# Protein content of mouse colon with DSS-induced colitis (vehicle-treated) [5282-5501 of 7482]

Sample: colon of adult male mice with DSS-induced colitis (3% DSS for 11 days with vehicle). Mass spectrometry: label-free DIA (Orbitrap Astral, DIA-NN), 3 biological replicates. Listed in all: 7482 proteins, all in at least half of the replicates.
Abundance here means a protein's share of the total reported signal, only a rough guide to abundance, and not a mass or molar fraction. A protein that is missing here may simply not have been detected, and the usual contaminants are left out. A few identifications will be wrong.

gene	name	abundance (ppm)
Noc4l	Nucleolar complex protein 4 homolog	7.8
Cdc26	Anaphase-promoting complex subunit CDC26	7.8
Med12	Mediator of RNA polymerase II transcription subunit 12	7.8
Mtif3	Translation initiation factor IF-3, mitochondrial	7.8
Shroom3	Shroom family member 3	7.8
Rbck1	RanBP-type and C3HC4-type zinc finger-containing protein 1	7.8
Htt	Huntingtin	7.8
Timm29	Mitochondrial import inner membrane translocase subunit Tim29	7.8
Upf2	Regulator of nonsense transcripts 2	7.8
A4galt	Lactosylceramide 4-alpha-galactosyltransferase	7.8
Hebp2	Heme-binding protein 2	7.8
Nectin3	Nectin-3	7.8
Ror2	Tyrosine-protein kinase transmembrane receptor ROR2	7.8
Bloc1s3	Biogenesis of lysosome-related organelles complex 1 subunit 3	7.8
Smarcal1	SWI/SNF-related matrix-associated actin-dependent regulator of chromatin subfamily A-like protein 1	7.8
Gatb	Glutamyl-tRNA(Gln) amidotransferase subunit B, mitochondrial	7.8
Ralgps2	Ras-specific guanine nucleotide-releasing factor RalGPS2	7.8
Dmac1	Distal membrane-arm assembly complex protein 1	7.8
Selenok	Selenoprotein K	7.8
Qrsl1	Glutamyl-tRNA(Gln) amidotransferase subunit A, mitochondrial	7.7
Rbpms2	RNA-binding protein with multiple splicing 2	7.7
Q922M7	Ashwin	7.7
Rab3c	Ras-related protein Rab-3C	7.7
Ints2	Integrator complex subunit 2	7.7
Tmem201	Transmembrane protein 201	7.7
Gtf3c3	General transcription factor IIIC, polypeptide 3	7.7
Q80WR5	UPF0688 protein C1orf174 homolog	7.7
Vsir	V-type immunoglobulin domain-containing suppressor of T-cell activation	7.7
Sap30bp	SAP30-binding protein	7.7
Jmy	Junction-mediating and -regulatory protein	7.7
Hist2h2aa1	Histone H2A type 2-A	7.6
Wdr45b	WD repeat domain phosphoinositide-interacting protein 3	7.6
Hccs	Holocytochrome c-type synthase	7.6
Kiaa0319l	Dyslexia-associated protein KIAA0319-like protein	7.6
Ddx20	Probable ATP-dependent RNA helicase DDX20	7.6
Timmdc1	Complex I assembly factor TIMMDC1, mitochondrial	7.6
Zap70	Tyrosine-protein kinase ZAP-70	7.6
Unc13d	Protein unc-13 homolog D	7.6
Rimoc1	RAB7A-interacting MON1-CCZ1 complex subunit 1	7.6
Q5EBG8	Uncharacterized protein C1orf50 homolog	7.6
Ecsit	Evolutionarily conserved signaling intermediate in Toll pathway, mitochondrial	7.6
Rptor	Regulatory-associated protein of mTOR	7.6
Cdc123	Translation initiation factor eIF2 assembly protein	7.6
Icam2	Intercellular adhesion molecule 2	7.6
Pard6b	Partitioning defective 6 homolog beta	7.6
Saal1	Protein SAAL1	7.6
Ncbp2as2	Ncbp2 antisense 2 (head to head)	7.6
Dnph1	5-hydroxymethyl-dUMP N-hydrolase	7.6
Fbxl8	F-box/LRR-repeat protein 8	7.6
Mavs	Mitochondrial antiviral-signaling protein	7.6
Bnip2	BCL2/adenovirus E1B 19 kDa protein-interacting protein 2	7.6
Phip	PH-interacting protein	7.6
Krr1	KRR1 small subunit processome component homolog	7.6
Olfml2b	Olfactomedin-like protein 2B	7.5
Copz2	Coatomer subunit zeta-2	7.5
Plekhg3	Pleckstrin homology domain-containing family G member 3	7.5
Slc4a1	Band 3 anion transport protein	7.5
Emc6	ER membrane protein complex subunit 6	7.5
Sntb1	Beta-1-syntrophin	7.5
Serf2	Small EDRK-rich factor 2	7.5
Galnt10	Polypeptide N-acetylgalactosaminyltransferase 10	7.5
Pcnt	Pericentrin	7.5
Lbp	Lipopolysaccharide-binding protein	7.5
Arhgef5	Rho guanine nucleotide exchange factor 5	7.5
Pold3	DNA polymerase delta subunit 3	7.5
Rab13	Ras-related protein Rab-13	7.5
Uros	Uroporphyrinogen-III synthase	7.5
Cemip2	Cell surface hyaluronidase	7.5
Gnai1	Guanine nucleotide-binding protein G(i) subunit alpha-1	7.5
Slc7a5	Large neutral amino acids transporter small subunit 1	7.5
Polrmt	DNA-directed RNA polymerase, mitochondrial	7.4
Secisbp2l	Selenocysteine insertion sequence-binding protein 2-like	7.4
Nmt2	Glycylpeptide N-tetradecanoyltransferase 2	7.4
Ccdc91	Coiled-coil domain-containing protein 91	7.4
Abi3bp	ABI family member 3 binding protein	7.4
Lias	Lipoyl synthase, mitochondrial	7.4
Rprd2	Regulation of nuclear pre-mRNA domain-containing protein 2	7.4
Nob1	RNA-binding protein NOB1	7.4
Ercc6l	DNA excision repair protein ERCC-6-like	7.4
Tor3a	Torsin-3A	7.4
Rftn1	Raftlin	7.4
Alg3	Dol-P-Man:Man(5)GlcNAc(2)-PP-Dol alpha-1,3-mannosyltransferase	7.4
Plekhf2	Pleckstrin homology domain-containing family F member 2	7.4
Riok1	Serine/threonine-protein kinase RIO1	7.4
Pdcl	Phosducin-like protein	7.4
Grsf1	G-rich sequence factor 1	7.4
Pigu	GPI-anchor transamidase component PIGU	7.4
Acacb	Acetyl-CoA carboxylase 2	7.4
Osbpl2	Oxysterol-binding protein-related protein 2	7.4
Ccdc134	Coiled-coil domain-containing protein 134	7.4
Sap130	Histone deacetylase complex subunit SAP130	7.3
Sash3	SAM and SH3 domain-containing protein 3	7.3
Mtr	Methionine synthase	7.3
Trip6	Thyroid receptor-interacting protein 6	7.3
Lpcat1	Lysophosphatidylcholine acyltransferase 1	7.3
Pcid2	PCI domain-containing protein 2	7.3
Cpm	Carboxypeptidase M	7.3
Thbd	Thrombomodulin	7.3
Fam83e	Protein FAM83E	7.3
Tmem238	Transmembrane protein 238	7.3
Fam76b	Protein FAM76B	7.3
Commd6	COMM domain-containing protein 6	7.3
Rbm5	RNA-binding protein 5	7.2
Eif2d	Eukaryotic translation initiation factor 2D	7.2
Golga7	Golgin subfamily A member 7	7.2
Tyms	Thymidylate synthase	7.2
Msto1	Protein misato homolog 1	7.2
Mrpl20	Large ribosomal subunit protein bL20m	7.2
Elmo2	Engulfment and cell motility protein 2	7.2
Cds1	Phosphatidate cytidylyltransferase 1	7.2
Zfand2b	AN1-type zinc finger protein 2B	7.2
Frmd8	FERM domain-containing protein 8	7.2
Pola2	DNA polymerase alpha subunit B	7.2
Il18	Interleukin-18	7.2
Ces1b	Carboxylic ester hydrolase	7.2
Kif4	Chromosome-associated kinesin KIF4	7.2
Rmnd5a	E3 ubiquitin-protein ligase RMND5A	7.2
Pomp	Proteasome maturation protein	7.2
Itm2c	Integral membrane protein 2C	7.2
Bcl2l1	Bcl-2-like protein 1	7.2
Eln	Elastin	7.2
Thbs4	Thrombospondin-4	7.1
Mrtfb	Myocardin-related transcription factor B	7.1
Lpxn	Leupaxin	7.1
Trim24	Transcription intermediary factor 1-alpha	7.1
Igkv4-63	Immunoglobulin kappa variable 4-63	7.1
Q9D937	Uncharacterized protein C11orf98 homolog	7.1
Alg8	Dolichyl pyrophosphate Glc1Man9GlcNAc2 alpha-1,3-glucosyltransferase	7.1
Ddr1	Epithelial discoidin domain-containing receptor 1	7.1
Noa1	Nitric oxide-associated protein 1	7.1
Nudt7	Peroxisomal coenzyme A diphosphatase NUDT7	7.1
Akap7	A-kinase anchor protein 7 isoform gamma	7.1
Slc8a1	Sodium/calcium exchanger 1	7.1
Atp1a3	Sodium/potassium-transporting ATPase subunit alpha-3	7
Nol10	Nucleolar protein 10	7
Serpina3f	Serine protease inhibitor A3F	7
Flrt3	Leucine-rich repeat transmembrane protein FLRT3	7
Jmjd6	Bifunctional arginine demethylase and lysyl-hydroxylase JMJD6	7
Hebp1	Heme-binding protein 1	7
Bckdha	2-oxoisovalerate dehydrogenase subunit alpha	7
Ccnk	Cyclin-K	7
Arl14ep	ARL14 effector protein	7
Rbm27	RNA-binding protein 27	7
Rbm15b	Putative RNA-binding protein 15B	7
Dffa	DNA fragmentation factor subunit alpha	7
Sdk1	Protein sidekick-1	7
Ints8	Integrator complex subunit 8	7
Ksr1	Kinase suppressor of Ras 1	7
Fes	Tyrosine-protein kinase Fes/Fps	7
Kcnma1	Calcium-activated potassium channel subunit alpha-1	7
Dguok	Deoxyguanosine kinase, mitochondrial	7
Mapkapk3	MAP kinase-activated protein kinase 3	7
Gfpt2	Glutamine--fructose-6-phosphate aminotransferase [isomerizing] 2	7
Ipo11	Importin-11	7
Fstl1	Follistatin-related protein 1	7
Maea	E3 ubiquitin-protein transferase MAEA	7
Lmbrd2	G-protein coupled receptor-associated protein LMBRD2	7
Vrk3	Serine/threonine-protein kinase VRK3	7
Ubr1	E3 ubiquitin-protein ligase UBR1	7
Rhbdf2	Inactive rhomboid protein 2	7
Atg16l1	Autophagy-related protein 16-1	7
Sh2b1	SH2B adapter protein 1	7
Rnaseh2b	Ribonuclease H2 subunit B	7
Parl	Presenilin-associated rhomboid-like protein, mitochondrial	6.9
Arhgap30	Rho GTPase-activating protein 30	6.9
St6gal1	Beta-galactoside alpha-2,6-sialyltransferase 1	6.9
Sirt5	NAD-dependent protein deacylase sirtuin-5, mitochondrial	6.9
Sumf1	Formylglycine-generating enzyme	6.9
Ggps1	Geranylgeranyl pyrophosphate synthase	6.9
Mthfsl	5-formyltetrahydrofolate cyclo-ligase	6.9
Ptpn2	Tyrosine-protein phosphatase non-receptor type 2	6.9
Snap91	Clathrin coat assembly protein AP180	6.9
Chd7	Chromodomain-helicase-DNA-binding protein 7	6.9
Slc4a1ap	Solute carrier family 4 (anion exchanger), member 1, adaptor protein	6.9
Trmt61a	tRNA (adenine(58)-N(1))-methyltransferase catalytic subunit TRMT61A	6.9
Larp1b	La ribonucleoprotein 1B	6.9
Dhx16	RNA helicase	6.9
Zc2hc1a	Zinc finger C2HC domain-containing protein 1A	6.9
Rab23	RAB23, member RAS oncogene family	6.9
Fez2	Fasciculation and elongation protein zeta-2	6.9
Tnpo2	Transportin-2	6.9
Rtf2	Replication termination factor 2	6.9
Fbxo4	F-box only protein 4	6.8
Calcb	Calcitonin gene-related peptide 2	6.8
Pars2	Probable proline--tRNA ligase, mitochondrial	6.8
Exosc2	Exosome complex component RRP4	6.8
Amph	Amphiphysin	6.8
Afap1	Actin filament-associated protein 1	6.8
Ca8	Carbonic anhydrase-related protein	6.8
Yap1	Transcriptional coactivator YAP1	6.8
Prcc	Papillary Renal Cell carcinoma (Translocation-associated)	6.8
Mroh1	Maestro heat-like repeat-containing protein family member 1	6.8
Slc9a3	Sodium/hydrogen exchanger 3	6.8
Atpaf2	ATP synthase mitochondrial F1 complex assembly factor 2	6.8
Rps6kb1	Ribosomal protein S6 kinase beta-1	6.7
Gprc5a	Retinoic acid-induced protein 3	6.7
Nubpl	Iron-sulfur cluster transfer protein NUBPL	6.7
Fam120c	Constitutive coactivator of PPAR-gamma-like protein 2	6.7
Antxr2	Anthrax toxin receptor 2	6.7
Usf2	Upstream transcription factor 2	6.7
Tmem63b	Mechanosensitive cation channel TMEM63B	6.7
Abhd5	1-acylglycerol-3-phosphate O-acyltransferase ABHD5	6.7
Cldn8	Claudin-8	6.7
Rcbtb2	RCC1 and BTB domain-containing protein 2	6.7
Pcf11	Pre-mRNA cleavage complex 2 protein Pcf11	6.7
Rif1	Telomere-associated protein RIF1	6.7
Stx3	Syntaxin-3	6.7
Nadsyn1	Glutamine-dependent NAD(+) synthetase	6.7
Stard4	StAR-related lipid transfer (START) domain containing 4	6.7
Pirt	Phosphoinositide-interacting protein	6.7
Virma	Protein virilizer homolog	6.7
Samd4b	Sterile alpha motif domain containing 4B	6.7
Utp18	U3 small nucleolar RNA-associated protein 18 homolog	6.7
Acod1	Cis-aconitate decarboxylase	6.7
Limd2	LIM domain-containing protein 2	6.7
Usp16	Ubiquitin carboxyl-terminal hydrolase 16	6.7
Mapt	Microtubule-associated protein	6.6
Igkv8-24	Immunoglobulin kappa chain variable 8-24	6.6
Ccpg1	Cell cycle progression protein 1	6.6
Wdr55	WD repeat-containing protein 55	6.6